== nuoH, NADH-quinone oxidoreductase subunit H in Helicobacter pylori ==

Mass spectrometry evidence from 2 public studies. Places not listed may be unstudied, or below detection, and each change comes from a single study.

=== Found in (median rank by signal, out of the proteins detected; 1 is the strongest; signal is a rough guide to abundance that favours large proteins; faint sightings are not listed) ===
  cultured cells  rank 580 of 1900 (2 studies, 550 to 620)

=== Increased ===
  shaving supernatant of live Helicobacter pylori strain J99 cells; trypsin shaving vs no trypsin, 10 min, unfixed cells: quantified only in trypsin 10 min (n=4)
  shaving supernatant of live Helicobacter pylori strain J99 cells; trypsin shaving vs no trypsin, 30 min, unfixed cells: quantified only in trypsin 30 min (n=4)